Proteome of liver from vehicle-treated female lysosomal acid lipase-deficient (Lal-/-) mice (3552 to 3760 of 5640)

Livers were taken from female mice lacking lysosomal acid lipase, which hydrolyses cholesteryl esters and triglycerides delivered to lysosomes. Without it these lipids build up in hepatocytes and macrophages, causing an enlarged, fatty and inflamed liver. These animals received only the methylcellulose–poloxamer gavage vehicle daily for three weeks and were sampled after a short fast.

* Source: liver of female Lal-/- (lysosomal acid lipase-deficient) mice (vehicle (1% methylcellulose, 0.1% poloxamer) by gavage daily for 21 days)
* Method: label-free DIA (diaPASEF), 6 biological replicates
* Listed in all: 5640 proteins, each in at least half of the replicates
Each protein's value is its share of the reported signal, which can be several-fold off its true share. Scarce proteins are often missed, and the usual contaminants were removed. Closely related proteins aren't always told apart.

Inhibitor of nuclear factor kappa-B kinase subunit epsilon (Ikbke): 26 ppm; Splicing regulator ARVCF (Arvcf): 26 ppm; Endoglin (Eng): 26 ppm; Peroxisomal biogenesis factor 3 (Pex3): 26 ppm; Chitinase-3-like protein 1 (Chi3l1): 26 ppm; Cdc42 effector protein 4 (Cdc42ep4): 26 ppm; Interferon regulatory factor 5 (Irf5): 26 ppm; Cytosolic endo-beta-N-acetylglucosaminidase (Engase): 26 ppm; Endoplasmic reticulum lectin 1 (Erlec1): 26 ppm; Agrin (Agrn): 26 ppm; IQ motif and SEC7 domain-containing protein 1 (Iqsec1): 25 ppm; Quinone oxidoreductase-like protein 2 (Cryzl2): 25 ppm; Ubiquitin-like protein 4A (Ubl4a): 25 ppm; Gamma-interferon-inducible lysosomal thiol reductase (Ifi30): 25 ppm; Eukaryotic translation elongation factor 1 epsilon-1 (Eef1e1): 25 ppm; Glypican-4 (Gpc4): 25 ppm; Peptidyl-prolyl cis-trans isomerase FKBP9 (Fkbp9): 25 ppm; WAS/WASL-interacting protein family member 1 (Wipf1): 25 ppm; Sarcoplasmic/endoplasmic reticulum calcium ATPase 3 (Atp2a3): 25 ppm; Heat shock 70 kDa protein 14 (Hspa14): 25 ppm; Trafficking protein particle complex subunit 12 (Trappc12): 25 ppm; Inverted formin-2 (Inf2): 25 ppm; GRIP1-associated protein 1 (Gripap1): 25 ppm; c-Myc-binding protein (Mycbp): 25 ppm; Protein odr-4 homolog (Odr4): 25 ppm.
Plexin-B3 (Plxnb3): 25 ppm; Activating signal cointegrator 1 complex subunit 3 (Ascc3): 25 ppm; Golgi integral membrane protein 4 (Golim4): 25 ppm; Thromboxane-A synthase (Tbxas1): 25 ppm; Laminin subunit alpha-5 (Lama5): 25 ppm; Protein CLN8 (Cln8): 25 ppm; Translation initiation factor IF-2, mitochondrial (Mtif2): 25 ppm; Protein phosphatase 1 regulatory subunit 12B (Ppp1r12b): 25 ppm; Cyclin-dependent kinase 18 (Cdk18): 25 ppm; Ras-related protein Rab-4A (Rab4a): 25 ppm; Nuclear pore complex protein Nup107 (Nup107): 25 ppm; tRNA pseudouridine synthase-like 1 (Pusl1): 25 ppm; Pre-mRNA-splicing factor 38B (Prpf38b): 25 ppm; ATP-dependent RNA helicase DDX18 (Ddx18): 25 ppm; Proline-serine-threonine phosphatase-interacting protein 1 (Pstpip1): 25 ppm; UPF0696 protein C11orf68 homolog (Bles03): 25 ppm; AFG1-like ATPase (Afg1l): 25 ppm; AP2-associated protein kinase 1 (Aak1): 25 ppm; Alanine--tRNA ligase, mitochondrial (Aars2): 25 ppm; 28S rRNA (cytosine-C(5))-methyltransferase (Nop2): 25 ppm; Cilia- and flagella-associated protein 20 (Cfap20): 25 ppm; Amyloid-beta precursor protein (App): 25 ppm; SLAM family member 5 (Cd84): 25 ppm; Probable arginine--tRNA ligase, mitochondrial (Rars2): 25 ppm; Ubiquitin-protein ligase E3A (Ube3a): 25 ppm.
Tether containing UBX domain for GLUT4 (Aspscr1): 25 ppm; Phosphorylase b kinase regulatory subunit alpha, liver isoform (Phka2): 25 ppm; Ribosome quality control complex subunit NEMF (Nemf): 25 ppm; BCL2/adenovirus E1B 19 kDa protein-interacting protein 2 (Bnip2): 25 ppm; Bis(5'-nucleosyl)-tetraphosphatase [asymmetrical] (Nudt2): 25 ppm; Eukaryotic translation initiation factor 4 gamma 3 (Eif4g3): 25 ppm; Cytoplasmic 60S subunit biogenesis factor ZNF622 (Znf622): 25 ppm; Glutamyl aminopeptidase (Enpep): 25 ppm; Large ribosomal subunit protein uL18m (Mrpl18): 25 ppm; Kelch-like ECH-associated protein 1 (Keap1): 25 ppm; Exosome complex exonuclease RRP44 (Dis3): 25 ppm; Chitinase domain-containing protein 1 (Chid1): 25 ppm; 1-acyl-sn-glycerol-3-phosphate acyltransferase alpha (Agpat1): 25 ppm; 2-5A-dependent ribonuclease (Rnasel): 25 ppm; Transmembrane protein 176B (Tmem176b): 25 ppm; Kinesin-like protein KIF2A (Kif2a): 25 ppm; DNA repair protein RAD50 (Rad50): 25 ppm; Phospholipid-transporting ATPase IA (Atp8a1): 25 ppm; Elastin (Eln): 25 ppm; DNA-directed RNA polymerase II subunit RPB3 (Polr2c): 25 ppm; Periplakin (Ppl): 25 ppm; Inositol polyphosphate 1-phosphatase (Inpp1): 25 ppm; Coiled-coil and C2 domain-containing protein 1A (Cc2d1a): 25 ppm; MICOS complex subunit Mic25 (Chchd6): 25 ppm; ADP-ribosylation factor-binding protein GGA2 (Gga2): 25 ppm.
tRNA methyltransferase 10 homolog C (Trmt10c): 25 ppm; DNA replication licensing factor MCM5 (Mcm5): 25 ppm; Cartilage-associated protein (Crtap): 24 ppm; FYVE, RhoGEF and PH domain-containing protein 4 (Fgd4): 24 ppm; FHF complex subunit HOOK interacting protein 2A (Fhip2a): 24 ppm; SH3 domain-binding protein 2 (Sh3bp2): 24 ppm; Spectrin alpha chain, erythrocytic 1 (Spta1): 24 ppm; Spermatogenesis-defective protein 39 homolog (Vipas39): 24 ppm; Protein unc-119 homolog B (Unc119b): 24 ppm; Hepatoma-derived growth factor-related protein 2 (Hdgfl2): 24 ppm; Cullin-4B (Cul4b): 24 ppm; CCR4-NOT transcription complex subunit 11 (Cnot11): 24 ppm; Cytochrome P450 4A14 (Cyp4a14): 24 ppm; E3 ubiquitin-protein ligase BRE1A (Rnf20): 24 ppm; Tumor necrosis factor alpha-induced protein 2 (Tnfaip2): 24 ppm; Ras association domain-containing protein 2 (Rassf2): 24 ppm; Receptor expression-enhancing protein 3 (Reep3): 24 ppm; Diphosphoinositol polyphosphate phosphohydrolase 1 (Nudt3): 24 ppm; Large ribosomal subunit protein uL3m (Mrpl3): 24 ppm; GA-binding protein alpha chain (Gabpa): 24 ppm; Polypeptide N-acetylgalactosaminyltransferase 2 (Galnt2): 24 ppm; Nuclear pore complex protein Nup88 (Nup88): 24 ppm; Alpha-1,3/1,6-mannosyltransferase ALG2 (Alg2): 24 ppm; Ribokinase (Rbks): 24 ppm; Gamma-tubulin complex component 2 (Tubgcp2): 24 ppm.
F-BAR domain only protein 2 (Fcho2): 24 ppm; Golgin subfamily A member 3 (Golga3): 24 ppm; WD repeat-containing protein 7 (Wdr7): 24 ppm; Phosphatidylserine decarboxylase proenzyme, mitochondrial (Pisd): 24 ppm; Cytochrome c oxidase assembly factor 6 homolog (Coa6): 24 ppm; Cytosolic Fe-S cluster assembly factor NUBP1 (Nubp1): 24 ppm; Protein NipSnap homolog 2 (Nipsnap2): 24 ppm; Centrosomal protein of 89 kDa (Cep89): 24 ppm; Drebrin (Dbn1): 24 ppm; Protein spinster homolog 1 (Spns1): 24 ppm; Sorting nexin-8 (Snx8): 24 ppm; Eosinophil cationic protein 1 (Ear1): 24 ppm; Syntaxin-binding protein 1 (Stxbp1): 24 ppm; Transmembrane protein 104 (Tmem104): 24 ppm; Reticulocalbin-2 (Rcn2): 24 ppm; Phosphatidylinositol-3,5-bisphosphate 3-phosphatase MTMR6 (Mtmr6): 24 ppm; DnaJ homolog subfamily C member 7 (Dnajc7): 24 ppm; Protein CASP (Cux1): 24 ppm; Small ribosomal subunit protein mS35 (Mrps35): 24 ppm; Nischarin (Nisch): 24 ppm; Phospholipase DDHD1 (Ddhd1): 24 ppm; Iron-responsive element-binding protein 2 (Ireb2): 24 ppm; Peroxisomal ATPase PEX6 (Pex6): 24 ppm; Monocarboxylate transporter 10 (Slc16a10): 24 ppm; Kelch-like protein 9 (Klhl9): 24 ppm.
General transcription factor II-I (Gtf2i): 24 ppm; ERO1-like protein beta (Ero1b): 24 ppm; Glutaredoxin-related protein 5, mitochondrial (Glrx5): 24 ppm; Lysophosphatidylcholine acyltransferase 2 (Lpcat2): 24 ppm; Matrix metalloproteinase-9 (Mmp9): 24 ppm; Serine/threonine-protein kinase VRK3 (Vrk3): 24 ppm; 2'-5'-oligoadenylate synthase 3 (Oas3): 24 ppm; Serine/threonine-protein kinase TBK1 (Tbk1): 24 ppm; RNA cytidine acetyltransferase (Nat10): 24 ppm; Platelet-activating factor acetylhydrolase (Pla2g7): 24 ppm; Rab GTPase-binding effector protein 2 (Rabep2): 24 ppm; Beta-1,4-galactosyltransferase 1 (B4galt1): 24 ppm; Voltage-gated hydrogen channel 1 (Hvcn1): 24 ppm; Mitochondrial coenzyme A transporter SLC25A42 (Slc25a42): 24 ppm; Differentially expressed in FDCP 6 (Def6): 24 ppm; Ras-related protein Rab-22A (Rab22a): 24 ppm; L-fucose kinase (Fcsk): 24 ppm; mRNA export factor (Rae1): 24 ppm; Ribosomal oxygenase 2 (Riox2): 24 ppm; U8 snoRNA-decapping enzyme (Nudt16): 24 ppm; Transcription elongation factor SPT6 (Supt6h): 24 ppm; SWI/SNF-related matrix-associated actin-dependent regulator of chromatin subfamily E member 1 (Smarce1): 24 ppm; T-cell-specific guanine nucleotide triphosphate-binding protein 2 (Tgtp2/Tgtp1): 24 ppm; Protein-glucosylgalactosylhydroxylysine glucosidase (Pgghg): 24 ppm; RAB7A-interacting MON1-CCZ1 complex subunit 1 (Rimoc1): 24 ppm.
Ras-related protein Rab-24 (Rab24): 23 ppm; Guanine nucleotide-binding protein G(I)/G(S)/G(O) subunit gamma-5 (Gng5): 23 ppm; Vacuolar protein sorting-associated protein 52 homolog (Vps52): 23 ppm; Ankyrin repeat and SAM domain-containing protein 1A (Anks1a): 23 ppm; Ras-related protein Rab-17 (Rab17): 23 ppm; Endoplasmic reticulum-Golgi intermediate compartment protein 2 (Ergic2): 23 ppm; EARP and GARP complex-interacting protein 1 (Eipr1): 23 ppm; Rab GTPase-activating protein 1 (Rabgap1): 23 ppm; Carboxylesterase 1E (Ces1e): 23 ppm; Uncharacterized protein C6orf47 homolog (D17h6s53e): 23 ppm; Large ribosomal subunit protein mL44 (Mrpl44): 23 ppm; Phosphorylase b kinase regulatory subunit beta (Phkb): 23 ppm; Integrin-linked kinase-associated serine/threonine phosphatase 2C (Ilkap): 23 ppm; Sphingolipid delta(4)-desaturase DES1 (Degs1): 23 ppm; Pleckstrin homology domain-containing family F member 2 (Plekhf2): 23 ppm; Conserved oligomeric Golgi complex subunit 1 (Cog1): 23 ppm; Rho guanine nucleotide exchange factor 6 (Arhgef6): 23 ppm; Sphingosine kinase 2 (Sphk2): 23 ppm; Solute carrier organic anion transporter family member 1A4 (Slco1a4): 23 ppm; RUN and FYVE domain-containing protein 2 (Rufy2): 23 ppm; Mammalian ependymin-related protein 1 (Epdr1): 23 ppm; Mitochondrial potassium channel ATP-binding subunit (Abcb8): 23 ppm; Scaffold attachment factor B1 (Safb): 23 ppm; Spastin (Spast): 23 ppm; Protein ELYS (Ahctf1): 23 ppm.
FH1/FH2 domain-containing protein 1 (Fhod1): 23 ppm; Rab GTPase-binding effector protein 1 (Rabep1): 23 ppm; N-acetylated-alpha-linked acidic dipeptidase 2 (Naalad2): 23 ppm; Echinoderm microtubule-associated protein-like 1 (Eml1): 23 ppm; Sodium- and chloride-dependent betaine transporter (Slc6a12): 23 ppm; Tubulin alpha-8 chain (Tuba8): 23 ppm; Multivesicular body subunit 12A (Mvb12a): 23 ppm; 5-aminolevulinate synthase, non-specific, mitochondrial (Alas1): 23 ppm; Acetyl-coenzyme A transporter 1 (Slc33a1): 23 ppm; Phosphatidylinositol 3,4,5-trisphosphate-dependent Rac exchanger 1 protein (Prex1): 23 ppm; Regulator of nonsense transcripts 2 (Upf2): 23 ppm; Vascular non-inflammatory molecule 3 (Vnn3): 23 ppm; Striatin-interacting protein 1 (Strip1): 23 ppm; Tyrosine-protein phosphatase non-receptor type 2 (Ptpn2): 23 ppm; OCIA domain-containing protein 2 (Ociad2): 23 ppm; RalA-binding protein 1 (Ralbp1): 23 ppm; Poly(A) polymerase alpha (Papola): 23 ppm; Protein 4.2 (Epb42): 23 ppm; Transformation/transcription domain-associated protein (Trrap): 23 ppm; Guanine nucleotide exchange factor C9orf72 homolog (C9orf72): 23 ppm; Large ribosomal subunit protein mL38 (Mrpl38): 23 ppm; Nuclear RNA export factor 1 (Nxf1): 23 ppm; Chromatin target of PRMT1 protein (Chtop): 23 ppm; Mitochondrial Rho GTPase 2 (Rhot2): 23 ppm; Man(5)GlcNAc(2)-PP-dolichol translocation protein RFT1 (Rft1): 23 ppm.
Ras-related protein Rab-27B (Rab27b): 23 ppm; Importin subunit alpha-1 (Kpna2): 23 ppm; Poly(A) RNA polymerase, mitochondrial (Mtpap): 23 ppm; Cytochrome c oxidase subunit 7A2-like, mitochondrial (Cox7a2l): 23 ppm; Something about silencing protein 10 (Utp3): 23 ppm; Tubulin-specific chaperone C (Tbcc): 23 ppm; Mitochondrial chaperone BCS1 (Bcs1l): 23 ppm; Growth arrest-specific protein 2 (Gas2): 23 ppm; Phospholipid-transporting ATPase ABCA3 (Abca3): 23 ppm.